**Mus musculus Lysmd2 (LysM and putative peptidoglycan-binding domain-containing protein 2)**

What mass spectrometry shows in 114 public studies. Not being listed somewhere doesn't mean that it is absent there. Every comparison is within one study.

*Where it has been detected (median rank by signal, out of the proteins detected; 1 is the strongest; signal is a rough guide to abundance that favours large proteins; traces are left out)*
- cortex [#1400 of 6700 (1 study)]
- midbrain [#1700 of 5100 (1 study)]
- hypothalamus [#2300 of 6300 (5 studies, 1200 to 4100)]
- pancreatic islets [#2500 of 7200 (4 studies, 1700 to 3900)]
- hippocampus [#2400 of 5300 (21 studies, middle half 2100 to 2900)]
- cerebral cortex [#2700 of 6700 (8 studies, middle half 2600 to 3200)]
- striatum [#2600 of 6100 (6 studies, 1700 to 5400)]
- olfactory bulb [#2700 of 5200 (2 studies, 2000 to 3400)]
- nucleus accumbens [#2700 of 5400 (1 study)]
- brain [#3100 of 6600 (21 studies, middle half 2700 to 3400)]
- neuroblastoma tumor [#3800 of 8200 (2 studies, 2600 to 4900)]
- dentate gyrus [#3000 of 4700 (1 study)]
- astrocytes [#3400 of 6200 (1 study)]
- spinal cord stem cell cultures [#3900 of 7700 (1 study)]
- cultured hippocampal neurons [#2900 of 4400 (1 study)]
- retina [#3900 of 7700 (1 study)]
- cerebellum [#3600 of 6300 (6 studies, 2500 to 4300)]
- NSC-34 cells [#3600 of 6300 (1 study)]
- corpus callosum [#3300 of 5100 (2 studies, 2900 to 3700)]
- thalamus [#4400 of 8800 (1 study)]
- spinal cord [#3400 of 5400 (2 studies, 2400 to 4400)]
- prefrontal cortex [#3700 of 5700 (2 studies, 3200 to 4300)]
- colon [#4800 of 8800 (3 studies, 4700 to 5700)]
- glomerulus [#4200 of 6300 (1 study)]
- kidney [#4400 of 6800 (1 study)]
- sciatic nerve [#4400 of 6700 (2 studies, 4100 to 4600)]
- lung [#4300 of 6600 (5 studies, 3000 to 6000)]
- MIN6 cells [#4900 of 8300 (1 study)]
- ovary [#5100 of 7900 (1 study)]
- hippocampal neurons [#5200 of 8000 (1 study)]
- Hepa 1-6 cells [#5100 of 7800 (1 study)]
- hepatoma cells [#5400 of 8600 (1 study)]
- embryonic fibroblasts [#5300 of 7700 (1 study)]
- testis [#6000 of 9600 (2 studies, 5900 to 6000)]
- dorsal root ganglion [#6100 of 8800 (2 studies, 5400 to 6800)]
- primary neurons [#6300 of 9200 (1 study)]

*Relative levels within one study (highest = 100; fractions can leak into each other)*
- brain 100, kidney 12, liver 12
- brain 100, lung 38, heart 34, large intestine 20
- dorsal spinal cord 100, sciatic nerve 55, paw skin 39, dorsal root ganglion 34

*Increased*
- 4 weeks vs 1 week of age [brain of C57BL/6J mice]: 3.4× (n=9)
- hepatocyte-specific Atg7 knockout vs control [cytoplasmic fraction of livers from 3-month-old C57BL/6 mice]: 8.4×

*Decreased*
- Myc knockout vs control [splenic follicular B cells from mice, sorted and activated in culture with anti-IgM and IL-4 for 24 h]: quantified only in Control (n=3)
- p62 S351A knock-in vs p62 wild type, both with hepatocyte Atg7 knockout [cytoplasmic fraction of livers from 3-month-old C57BL/6 mice]: 8.1×
- p62 T352A knock-in vs p62 wild type, both with hepatocyte Atg7 knockout [cytoplasmic fraction of livers from 3-month-old C57BL/6 mice]: 8.1×

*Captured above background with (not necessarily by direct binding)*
- TH-Cre;Rosa26-TurboID biotinylated-protein pull-down vs wild-type without TurboID [streptavidin pull-downs from brainstem of adult mice]: quantified only in TurboID mice (n=3)
- BIN1 isoform 1-TurboID vs cytosolic TurboID proximity labeling [streptavidin pull-downs of TurboID-biotinylated proteins from hippocampus-cortex of adult C57BL/6J mice expressing TurboID in neurons after 5 days of biotin in drinking water]: 3.5× (n=9)
- BIN1 isoform 1-TurboID vs cytosolic TurboID proximity labeling [streptavidin pull-downs of TurboID-biotinylated proteins from mouse N2a neuroblastoma cells stably expressing TurboID, labelled with 50 µM biotin for 30 min]: 5.1× (n=3)
- APEX2 labeling vs APEX2-negative control [streptavidin pull-downs from striatum of adult mice with APEX2 expressed in dopaminergic neurons]: quantified only in Str APEX2 (n=4)

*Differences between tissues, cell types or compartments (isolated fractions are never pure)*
- dorsal spinal cord vs dorsal root ganglia [Mus musculus]: 2.9× higher (n=6)
- kidney vs brain [Mus musculus]: 8.1× lower (n=2)
- liver vs brain [Mus musculus]: 8.3× lower (n=2)
- pDC vs cDC1 [Mus musculus]: quantified only in pDC (n=4)

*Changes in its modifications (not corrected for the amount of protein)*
- S24 phosphorylation (Q9D7V2): 450 mOsm/l medium vs 350 mOsm/l control, both at 37 °C [quiescent primary lung fibroblasts from mice, grown to confluence in culture]: 1.9× lower (n=2)
- S24 phosphorylation (Q9D7V2): 32 °C vs 37 °C, both in 350 mOsm/l medium [quiescent primary lung fibroblasts from mice, grown to confluence in culture]: 1.5× higher (n=2)
- S24 phosphorylation (Q9D7V2): full-length Fgfr2 overexpression vs GFP [mouse NMuMG mammary epithelial cells stably expressing the indicated construct]: 2.6× higher (n=4)
- S24 phosphorylation (Q9D7V2): Fgfr2 lacking exon 18 overexpression vs GFP [mouse NMuMG mammary epithelial cells stably expressing the indicated construct]: 4.8× higher (n=4)
- S24 phosphorylation (Q9D7V2): Fgfr2 lacking exon 18 vs full-length Fgfr2 [mouse NMuMG mammary epithelial cells stably expressing the indicated construct]: 1.8× higher (n=4)
- S24 phosphorylation (Q9D7V2): Fgfr2 lacking exon 18 fused to Bicc1 vs full-length Fgfr2 fused to Bicc1 [mouse NMuMG mammary epithelial cells stably expressing the indicated construct]: 1.5× higher (n=3)
- S31 phosphorylation (Q9D7V2): 4OHT induction of cRAF-ErT2 (2 h) vs non-induced, both with DMSO [Erk1-knockout, Erk2-null mouse embryonic stem cells expressing analogue-sensitive Erk2 Q103A and inducible cRAF-ErT2]: 2.1× higher (n=3)
- S33 phosphorylation (Q9D7V2): HBSS starvation (1 h) vs fed DMEM, in ULK1-re-expressing cells [ULK1/ULK2 double knockout mouse embryonic fibroblasts]: 8.1× lower (n=5)
- S33 phosphorylation (Q9D7V2): BVD-523 vs no inhibitor, Erk1 R84S, day 3 [mouse NIH3T3 cell clones stably expressing human Erk1]: 2.8× lower (n=3)
- S5 phosphorylation (Q9D7V2): day 3 vs day 1 after plating, wild-type Erk1 [mouse NIH3T3 cell clones stably expressing human Erk1]: 2.8× lower (n=3)
- S5 phosphorylation (Q9D7V2): day 3 vs day 1 after plating, Erk1 R84H [mouse NIH3T3 cell clones stably expressing human Erk1]: 4.5× lower (n=3)
- S5 phosphorylation (Q9D7V2): day 3 vs day 1 after plating, Erk1 R84S [mouse NIH3T3 cell clones stably expressing human Erk1]: 2.4× lower (n=3)
- S5 phosphorylation (Q9D7V2): BVD-523 vs no inhibitor, Erk1 R84S, day 3 [mouse NIH3T3 cell clones stably expressing human Erk1]: 2.2× lower (n=3)
- S5 phosphorylation (Q9D7V2): Fgfr2 lacking exon 18 overexpression vs GFP [mouse NMuMG mammary epithelial cells stably expressing the indicated construct]: quantified only in Fgfr2-dE18 (n=4)
- S5 phosphorylation (Q9D7V2): Fgfr2 lacking exon 18 vs full-length Fgfr2 [mouse NMuMG mammary epithelial cells stably expressing the indicated construct]: quantified only in Fgfr2-dE18 (n=4)
- S5 phosphorylation (Q9D7V2): Fgfr2 lacking exon 18 fused to Bicc1 vs full-length Fgfr2 fused to Bicc1 [mouse NMuMG mammary epithelial cells stably expressing the indicated construct]: 2.7× higher (n=3)
- Y208 phosphotyrosine (Q9D7V2): Fgfr2 lacking exon 18 vs full-length Fgfr2 [mouse NMuMG mammary epithelial cells stably expressing the indicated construct]: 3.7× higher (n=3)